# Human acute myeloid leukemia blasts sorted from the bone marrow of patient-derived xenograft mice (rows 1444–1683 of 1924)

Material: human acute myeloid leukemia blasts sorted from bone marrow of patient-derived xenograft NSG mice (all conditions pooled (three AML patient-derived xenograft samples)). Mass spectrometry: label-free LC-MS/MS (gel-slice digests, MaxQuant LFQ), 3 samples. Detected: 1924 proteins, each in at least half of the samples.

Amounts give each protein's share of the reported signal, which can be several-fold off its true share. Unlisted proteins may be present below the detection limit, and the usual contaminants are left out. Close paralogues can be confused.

1444. TP53RK – EKC/KEOPS complex subunit TP53RK [76 ppm]
1445. PTRH2 – Peptidyl-tRNA hydrolase 2, mitochondrial [76 ppm]
1446. KCTD12 – BTB/POZ domain-containing protein KCTD12 [76 ppm, detected in 2 of 3]
1447. MT-ND4 – NADH-ubiquinone oxidoreductase chain 4 [75 ppm, detected in 2 of 3]
1448. UBE2V2 – Ubiquitin-conjugating enzyme E2 variant 2 [75 ppm, detected in 2 of 3]
1449. SMARCE1 – SWI/SNF-related matrix-associated actin-dependent regulator of chromatin subfamily E member 1 [75 ppm]
1450. CTPS1 – CTP synthase 1 [75 ppm]
1451. RELA – Transcription factor p65 [75 ppm, detected in 2 of 3]
1452. MRC1 – Macrophage mannose receptor 1 [75 ppm]
1453. CCDC88A – Girdin [75 ppm, detected in 2 of 3]
1454. SUPT5H – Transcription elongation factor SPT5 [74 ppm, detected in 2 of 3]
1455. Cyb5a – Cytochrome b5 [74 ppm, detected in 2 of 3]
1456. AP1M1 – AP-1 complex subunit mu-1 [74 ppm, detected in 2 of 3]
1457. GYG1 – Glycogenin-1 [74 ppm, detected in 2 of 3]
1458. PITHD1 – PITH domain-containing protein 1 [74 ppm]
1459. NAGA – Alpha-N-acetylgalactosaminidase [74 ppm, detected in 2 of 3]
1460. DDX42 – ATP-dependent RNA helicase DDX42 [74 ppm, detected in 2 of 3]
1461. SF3B6 – Splicing factor 3B subunit 6 [74 ppm, detected in 2 of 3]
1462. LAMTOR2 – Ragulator complex protein LAMTOR2 [74 ppm, detected in 2 of 3]
1463. OSBP – Oxysterol-binding protein 1 [74 ppm, detected in 2 of 3]
1464. MARS1 – Methionine--tRNA ligase, cytoplasmic [74 ppm, detected in 2 of 3]
1465. CRYZ – Quinone oxidoreductase [74 ppm, detected in 2 of 3]
1466. PPIL3 – Peptidyl-prolyl cis-trans isomerase-like 3 [74 ppm, detected in 2 of 3]
1467. NOP56 – Nucleolar protein 56 [73 ppm, detected in 2 of 3]
1468. CASP1 – Caspase-1 [73 ppm]
1469. CPD – Carboxypeptidase D [73 ppm, detected in 2 of 3]
1470. MMGT1 – ER membrane protein complex subunit 5 [73 ppm, detected in 2 of 3]
1471. SOAT1 – Sterol O-acyltransferase 1 [73 ppm, detected in 2 of 3]
1472. SKIC8 – Superkiller complex protein 8 [73 ppm]
1473. ALDH3B1 – Aldehyde dehydrogenase family 3 member B1 [72 ppm]
1474. Ormdl2 – ORM1-like protein 2 [72 ppm, detected in 2 of 3]
1475. TPRKB – EKC/KEOPS complex subunit TPRKB [72 ppm, detected in 2 of 3]
1476. PTPN1 – Tyrosine-protein phosphatase non-receptor type 1 [71 ppm]
1477. HDGFL2 – Hepatoma-derived growth factor-related protein 2 [71 ppm, detected in 2 of 3]
1478. DNAJC9 – DnaJ homolog subfamily C member 9 [71 ppm]
1479. DRG1 – Developmentally-regulated GTP-binding protein 1 [71 ppm]
1480. SERPINB10 – Serpin B10 [71 ppm, detected in 2 of 3]
1481. BROX – BRO1 domain-containing protein BROX [71 ppm]
1482. NDUFS5 – NADH dehydrogenase [ubiquinone] iron-sulfur protein 5 [71 ppm, detected in 2 of 3]
1483. CNN2 – Calponin-2 [71 ppm, detected in 2 of 3]
1484. TBXAS1 – Thromboxane-A synthase [71 ppm]
1485. ATP6V1H – V-type proton ATPase subunit H [71 ppm]
1486. OAS2 – 2'-5'-oligoadenylate synthase 2 [71 ppm, detected in 2 of 3]
1487. HDAC2 – Histone deacetylase 2 [71 ppm, detected in 2 of 3]
1488. ITPA – Inosine triphosphate pyrophosphatase [70 ppm]
1489. RUFY1 – RUN and FYVE domain-containing protein 1 [70 ppm, detected in 2 of 3]
1490. NLN – Neurolysin, mitochondrial [70 ppm, detected in 2 of 3]
1491. VRK1 – Serine/threonine-protein kinase VRK1 [70 ppm, detected in 2 of 3]
1492. TMOD3 – Tropomodulin-3 [70 ppm, detected in 2 of 3]
1493. CYFIP1 – Cytoplasmic FMR1-interacting protein 1 [70 ppm, detected in 2 of 3]
1494. COASY – Bifunctional coenzyme A synthase [70 ppm]
1495. GLRX3 – Glutaredoxin-3 [69 ppm, detected in 2 of 3]
1496. Sf3b4 – Splicing factor 3B subunit 4 [69 ppm, detected in 2 of 3]
1497. SOD1 – Superoxide dismutase [Cu-Zn] [69 ppm, detected in 2 of 3]
1498. PDS5A – Sister chromatid cohesion protein PDS5 homolog A [69 ppm, detected in 2 of 3]
1499. STK26/STK25 – Serine/threonine-protein kinase 26 [69 ppm]
1500. GOT1 – Aspartate aminotransferase, cytoplasmic [69 ppm]
1501. OTULINL – Inactive ubiquitin thioesterase OTULINL [68 ppm, detected in 2 of 3]
1502. ESYT2 – Extended synaptotagmin-2 [68 ppm, detected in 2 of 3]
1503. SEPTIN11 – Septin-11 [68 ppm, detected in 2 of 3]
1504. CHORDC1 – Cysteine and histidine-rich domain-containing protein 1 [68 ppm, detected in 2 of 3]
1505. GSDMD – Gasdermin-D [68 ppm, detected in 2 of 3]
1506. PPIH – Peptidyl-prolyl cis-trans isomerase H [68 ppm, detected in 2 of 3]
1507. PIK3R1 – Phosphatidylinositol 3-kinase regulatory subunit alpha [68 ppm, detected in 2 of 3]
1508. EXOSC4 – Exosome complex component RRP41 [68 ppm]
1509. SMARCA5 – SWI/SNF-related matrix-associated actin-dependent regulator of chromatin subfamily A member 5 [68 ppm, detected in 2 of 3]
1510. FAF2 – FAS-associated factor 2 [67 ppm]
1511. SULT1A1/SULT1A2 – Sulfotransferase 1A1 [67 ppm, detected in 2 of 3]
1512. STAT6 – Signal transducer and activator of transcription 6 [67 ppm]
1513. RPS27L – Ribosomal protein eS27-like [67 ppm, detected in 2 of 3]
1514. Ap2s1 – AP-2 complex subunit sigma [67 ppm, detected in 2 of 3]
1515. MCCC2 – Methylcrotonoyl-CoA carboxylase beta chain, mitochondrial [67 ppm]
1516. PHGDH – D-3-phosphoglycerate dehydrogenase [67 ppm, detected in 2 of 3]
1517. ITGB1 – Integrin beta-1 [67 ppm, detected in 2 of 3]
1518. NDUFB10 – NADH dehydrogenase [ubiquinone] 1 beta subcomplex subunit 10 [66 ppm, detected in 2 of 3]
1519. DYNC1LI1 – Cytoplasmic dynein 1 light intermediate chain 1 [66 ppm]
1520. FUNDC2 – FUN14 domain-containing protein 2 [66 ppm]
1521. FHL1 – Four and a half LIM domains protein 1 [66 ppm, detected in 2 of 3]
1522. RAD23A – UV excision repair protein RAD23 homolog A [66 ppm, detected in 2 of 3]
1523. DDRGK1 – DDRGK domain-containing protein 1 [65 ppm, detected in 2 of 3]
1524. ALDH4A1 – Delta-1-pyrroline-5-carboxylate dehydrogenase, mitochondrial [65 ppm]
1525. AGL – Glycogen debranching enzyme [65 ppm]
1526. Rbx1 – E3 ubiquitin-protein ligase RBX1 [65 ppm]
1527. ARHGAP30 – Rho GTPase-activating protein 30 [65 ppm, detected in 2 of 3]
1528. SIGLEC9 – Sialic acid-binding Ig-like lectin 9 [65 ppm, detected in 2 of 3]
1529. CPSF7 – Cleavage and polyadenylation specificity factor subunit 7 [65 ppm, detected in 2 of 3]
1530. SRP68 – Signal recognition particle subunit SRP68 [65 ppm, detected in 2 of 3]
1531. Smu1 – WD40 repeat-containing protein SMU1 [65 ppm, detected in 2 of 3]
1532. PPIL1 – Peptidyl-prolyl cis-trans isomerase-like 1 [64 ppm]
1533. HDAC6 – Protein deacetylase HDAC6 [64 ppm]
1534. APOBEC3C – DNA dC->dU-editing enzyme APOBEC-3C [64 ppm, detected in 2 of 3]
1535. COPS6 – COP9 signalosome complex subunit 6 [64 ppm, detected in 2 of 3]
1536. EPS15L1 – Epidermal growth factor receptor substrate 15-like 1 [64 ppm, detected in 2 of 3]
1537. CAPRIN1 – Caprin-1 [64 ppm, detected in 2 of 3]
1538. CHMP4B – Charged multivesicular body protein 4b [64 ppm]
1539. VAPB – Vesicle-associated membrane protein-associated protein B/C [64 ppm, detected in 2 of 3]
1540. UBA3 – NEDD8-activating enzyme E1 catalytic subunit [64 ppm, detected in 2 of 3]
1541. Tia1 – Cytotoxic granule associated RNA binding protein TIA1 [64 ppm, detected in 2 of 3]
1542. STXBP2 – Syntaxin-binding protein 2 [63 ppm, detected in 2 of 3]
1543. THEMIS2 – Protein THEMIS2 [63 ppm]
1544. ISYNA1 – Inositol-3-phosphate synthase 1 [63 ppm, detected in 2 of 3]
1545. DEF6 – Differentially expressed in FDCP 6 homolog [63 ppm, detected in 2 of 3]
1546. BCL2 – Apoptosis regulator Bcl-2 [63 ppm, detected in 2 of 3]
1547. Ipo7 – Importin-7 [63 ppm]
1548. TMED3 – Transmembrane emp24 domain-containing protein 3 [63 ppm, detected in 2 of 3]
1549. Rbbp5 – Retinoblastoma-binding protein 5 [63 ppm]
1550. BZW2 – eIF5-mimic protein 1 [63 ppm, detected in 2 of 3]
1551. SNX27 – Sorting nexin-27 [63 ppm]
1552. PLD3 – 5'-3' exonuclease PLD3 [62 ppm, detected in 2 of 3]
1553. CASP6 – Caspase-6 [62 ppm, detected in 2 of 3]
1554. TMX3 – Protein disulfide-isomerase TMX3 [62 ppm, detected in 2 of 3]
1555. PSMD12 – 26S proteasome non-ATPase regulatory subunit 12 [62 ppm, detected in 2 of 3]
1556. PKP1 – Plakophilin-1 [62 ppm, detected in 2 of 3]
1557. CHERP – Calcium homeostasis endoplasmic reticulum protein [62 ppm, detected in 2 of 3]
1558. ARAP1 – Arf-GAP with Rho-GAP domain, ANK repeat and PH domain-containing protein 1 [62 ppm, detected in 2 of 3]
1559. PLAA – Phospholipase A-2-activating protein [62 ppm, detected in 2 of 3]
1560. GMPR2 – GMP reductase 2 [62 ppm]
1561. MTREX – Exosome RNA helicase MTR4 [61 ppm]
1562. GYS1 – Glycogen [starch] synthase, muscle [61 ppm]
1563. Polr2h – DNA-directed RNA polymerases I, II, and III subunit RPABC3 [61 ppm, detected in 2 of 3]
1564. RPRD1B – Regulation of nuclear pre-mRNA domain-containing protein 1B [61 ppm]
1565. Asf1a – Histone chaperone ASF1A [61 ppm, detected in 2 of 3]
1566. CAST – Calpastatin [60 ppm, detected in 2 of 3]
1567. CAB39 – Calcium-binding protein 39 [60 ppm]
1568. CLUH – Clustered mitochondria protein homolog [60 ppm]
1569. IAH1 – Isoamyl acetate-hydrolyzing esterase 1 homolog [60 ppm]
1570. BPI – Bactericidal permeability-increasing protein [60 ppm, detected in 2 of 3]
1571. VAV1 – Proto-oncogene vav [60 ppm, detected in 2 of 3]
1572. RANBP3 – Ran-binding protein 3 [60 ppm, detected in 2 of 3]
1573. PTRHD1 – Putative peptidyl-tRNA hydrolase PTRHD1 [60 ppm]
1574. NUDCD2 – NudC domain-containing protein 2 [60 ppm, detected in 2 of 3]
1575. SLC1A5 – Neutral amino acid transporter B(0) [60 ppm]
1576. ANKRD44 – Serine/threonine-protein phosphatase 6 regulatory ankyrin repeat subunit B [60 ppm]
1577. LPCAT2 – Lysophosphatidylcholine acyltransferase 2 [60 ppm]
1578. PMPCA – Mitochondrial-processing peptidase subunit alpha [60 ppm, detected in 2 of 3]
1579. DNAJB1 – DnaJ homolog subfamily B member 1 [60 ppm]
1580. RAB4B – Ras-related protein Rab-4B [60 ppm, detected in 2 of 3]
1581. EIF2B1 – Translation initiation factor eIF2B subunit alpha [60 ppm, detected in 2 of 3]
1582. Gabarapl2 – Gamma-aminobutyric acid receptor-associated protein-like 2 [59 ppm, detected in 2 of 3]
1583. MSH6 – DNA mismatch repair protein Msh6 [59 ppm]
1584. GOLPH3 – Golgi phosphoprotein 3 [59 ppm, detected in 2 of 3]
1585. CFAP20 – Cilia- and flagella-associated protein 20 [59 ppm, detected in 2 of 3]
1586. EML2 – Echinoderm microtubule-associated protein-like 2 [59 ppm]
1587. PSMG1 – Proteasome assembly chaperone 1 [59 ppm]
1588. ACBD3 – Golgi resident protein GCP60 [59 ppm]
1589. NUDT16L1 – Tudor-interacting repair regulator protein [59 ppm]
1590. TRIM21 – E3 ubiquitin-protein ligase TRIM21 [59 ppm, detected in 2 of 3]
1591. SLC16A3 – Monocarboxylate transporter 4 [58 ppm, detected in 2 of 3]
1592. PMPCB – Mitochondrial-processing peptidase subunit beta [58 ppm, detected in 2 of 3]
1593. PRKCB – Protein kinase C beta type [58 ppm]
1594. MRPL49 – Large ribosomal subunit protein mL49 [58 ppm, detected in 2 of 3]
1595. Stat3 – Signal transducer and activator of transcription 3 [58 ppm, detected in 2 of 3]
1596. SARS2 – Serine--tRNA ligase, mitochondrial [58 ppm, detected in 2 of 3]
1597. UBLCP1 – Ubiquitin-like domain-containing CTD phosphatase 1 [58 ppm]
1598. ARHGAP25 – Rho GTPase-activating protein 25 [58 ppm]
1599. SNRNP40 – U5 small nuclear ribonucleoprotein 40 kDa protein [58 ppm, detected in 2 of 3]
1600. UBE2O – (E3-independent) E2 ubiquitin-conjugating enzyme [58 ppm, detected in 2 of 3]
1601. NCLN – BOS complex subunit NCLN [58 ppm, detected in 2 of 3]
1602. MRPL24 – Large ribosomal subunit protein uL24m [58 ppm]
1603. LANCL1 – Glutathione S-transferase LANCL1 [57 ppm, detected in 2 of 3]
1604. NDUFA8 – NADH dehydrogenase [ubiquinone] 1 alpha subcomplex subunit 8 [57 ppm, detected in 2 of 3]
1605. BSG – Basigin [57 ppm, detected in 2 of 3]
1606. UNC93B1 – Protein unc-93 homolog B1 [57 ppm, detected in 2 of 3]
1607. SCARB2 – Lysosome membrane protein 2 [57 ppm]
1608. MRPL19 – Large ribosomal subunit protein bL19m [57 ppm]
1609. DOCK8 – Dedicator of cytokinesis protein 8 [57 ppm, detected in 2 of 3]
1610. RHEB – GTP-binding protein Rheb [56 ppm, detected in 2 of 3]
1611. BLVRA – Biliverdin reductase A [56 ppm, detected in 2 of 3]
1612. LCP2 – Lymphocyte cytosolic protein 2 [56 ppm, detected in 2 of 3]
1613. NBEAL2 – Neurobeachin-like protein 2 [56 ppm, detected in 2 of 3]
1614. RASGRP2 – RAS guanyl-releasing protein 2 [56 ppm, detected in 2 of 3]
1615. MPG – DNA-3-methyladenine glycosylase [56 ppm]
1616. DARS2 – Aspartate--tRNA ligase, mitochondrial [56 ppm]
1617. PTPRE – Receptor-type tyrosine-protein phosphatase epsilon [55 ppm]
1618. PPAT – Amidophosphoribosyltransferase [55 ppm, detected in 2 of 3]
1619. KLC1 – Kinesin light chain 1 [55 ppm]
1620. GOLGA3 – Golgin subfamily A member 3 [55 ppm, detected in 2 of 3]
1621. UBA5 – Ubiquitin-like modifier-activating enzyme 5 [55 ppm, detected in 2 of 3]
1622. PSMD5 – 26S proteasome non-ATPase regulatory subunit 5 [55 ppm, detected in 2 of 3]
1623. MIA3 – Transport and Golgi organization protein 1 homolog [55 ppm]
1624. CHID1 – Chitinase domain-containing protein 1 [55 ppm]
1625. Srpra – Signal recognition particle receptor subunit alpha [54 ppm, detected in 2 of 3]
1626. BNIP2/ATCAY – BCL2/adenovirus E1B 19 kDa protein-interacting protein 2 [54 ppm, detected in 2 of 3]
1627. USP47 – Ubiquitin carboxyl-terminal hydrolase 47 [54 ppm, detected in 2 of 3]
1628. HSDL2 – Hydroxysteroid dehydrogenase-like protein 2 [54 ppm]
1629. PREX1 – Phosphatidylinositol 3,4,5-trisphosphate-dependent Rac exchanger 1 protein [54 ppm, detected in 2 of 3]
1630. GLA – Alpha-galactosidase A [54 ppm, detected in 2 of 3]
1631. PICALM – Phosphatidylinositol-binding clathrin assembly protein [54 ppm, detected in 2 of 3]
1632. NDUFB1 – NADH dehydrogenase [ubiquinone] 1 beta subcomplex subunit 1 [54 ppm, detected in 2 of 3]
1633. NRBP1 – Nuclear receptor-binding protein [54 ppm, detected in 2 of 3]
1634. COPS5 – COP9 signalosome complex subunit 5 [54 ppm, detected in 2 of 3]
1635. HMGCL – Hydroxymethylglutaryl-CoA lyase, mitochondrial [54 ppm, detected in 2 of 3]
1636. WDR77 – Methylosome protein WDR77 [54 ppm, detected in 2 of 3]
1637. FAF1 – FAS-associated factor 1 [54 ppm]
1638. SLC25A10 – Mitochondrial dicarboxylate carrier [54 ppm]
1639. GRPEL1 – GrpE protein homolog 1, mitochondrial [54 ppm]
1640. Ppp1cb – Serine/threonine-protein phosphatase PP1-beta catalytic subunit [53 ppm, detected in 2 of 3]
1641. PIN4 – Peptidyl-prolyl cis-trans isomerase NIMA-interacting 4 [53 ppm]
1642. MRPS23 – Small ribosomal subunit protein mS23 [53 ppm]
1643. FAM120A – Constitutive coactivator of PPAR-gamma-like protein 1 [53 ppm, detected in 2 of 3]
1644. UBR4 – E3 ubiquitin-protein ligase UBR4 [53 ppm, detected in 2 of 3]
1645. PUF60 – Poly(U)-binding-splicing factor PUF60 [53 ppm, detected in 2 of 3]
1646. ATG7 – Ubiquitin-like modifier-activating enzyme ATG7 [53 ppm]
1647. ARL3 – ADP-ribosylation factor-like protein 3 [53 ppm, detected in 2 of 3]
1648. SNX6 – Sorting nexin-6 [52 ppm]
1649. PTGES2 – Prostaglandin E synthase 2 [52 ppm, detected in 2 of 3]
1650. IRF5 – Interferon regulatory factor 5 [52 ppm, detected in 2 of 3]
1651. COQ5 – 2-methoxy-6-polyprenyl-1,4-benzoquinol methylase, mitochondrial [52 ppm]
1652. SPAG9 – C-Jun-amino-terminal kinase-interacting protein 4 [52 ppm, detected in 2 of 3]
1653. TAP1 – Antigen peptide transporter 1 [52 ppm, detected in 2 of 3]
1654. CUL4B – Cullin-4B [52 ppm, detected in 2 of 3]
1655. ARFGAP2 – ADP-ribosylation factor GTPase-activating protein 2 [52 ppm]
1656. ACOT2/ACOT1 – Acyl-coenzyme A thioesterase 2, mitochondrial [51 ppm, detected in 2 of 3]
1657. DHRS4 – Dehydrogenase/reductase SDR family member 4 [51 ppm, detected in 2 of 3]
1658. BAZ1B – Tyrosine-protein kinase BAZ1B [51 ppm, detected in 2 of 3]
1659. GOLGA2 – Golgin subfamily A member 2 [51 ppm]
1660. SMCHD1 – Structural maintenance of chromosomes flexible hinge domain-containing protein 1 [51 ppm, detected in 2 of 3]
1661. AQR – RNA helicase aquarius [51 ppm, detected in 2 of 3]
1662. SLC2A5 – Solute carrier family 2, facilitated glucose transporter member 5 [51 ppm, detected in 2 of 3]
1663. Sephs1 – Selenide, water dikinase 1 [50 ppm, detected in 2 of 3]
1664. FES – Tyrosine-protein kinase Fes/Fps [50 ppm, detected in 2 of 3]
1665. Pcyt1a/Pcyt1b – Choline-phosphate cytidylyltransferase A [50 ppm, detected in 2 of 3]
1666. EXOSC6 – Exosome complex component MTR3 [50 ppm]
1667. NCKAP1L – Nck-associated protein 1-like [50 ppm, detected in 2 of 3]
1668. WASF2 – Actin-binding protein WASF2 [50 ppm]
1669. PRPF6 – Pre-mRNA-processing factor 6 [50 ppm, detected in 2 of 3]
1670. MRPS7 – Small ribosomal subunit protein uS7m [50 ppm, detected in 2 of 3]
1671. USP39 – Ubiquitin carboxyl-terminal hydrolase 39 [50 ppm, detected in 2 of 3]
1672. CNP – 2',3'-cyclic-nucleotide 3'-phosphodiesterase [50 ppm, detected in 2 of 3]
1673. COMMD4 – COMM domain-containing protein 4 [50 ppm, detected in 2 of 3]
1674. ALG10B/ALG10 – Dol-P-Glc:Glc(2)Man(9)GlcNAc(2)-PP-Dol alpha-1,2-glucosyltransferase [50 ppm, detected in 2 of 3]
1675. NUP93 – Nuclear pore complex protein Nup93 [50 ppm, detected in 2 of 3]
1676. WNK1 – Serine/threonine-protein kinase WNK1 [50 ppm, detected in 2 of 3]
1677. PRKAR2B – cAMP-dependent protein kinase type II-beta regulatory subunit [50 ppm, detected in 2 of 3]
1678. NCBP1 – Nuclear cap-binding protein subunit 1 [50 ppm, detected in 2 of 3]
1679. Bud31 – Protein BUD31 homolog [50 ppm]
1680. PMM2 – Phosphomannomutase 2 [50 ppm]
1681. PIP4K2A – Phosphatidylinositol 5-phosphate 4-kinase type-2 alpha [50 ppm, detected in 2 of 3]
1682. POLD1 – DNA polymerase delta catalytic subunit [50 ppm]
1683. PM20D2 – Xaa-Arg dipeptidase [49 ppm]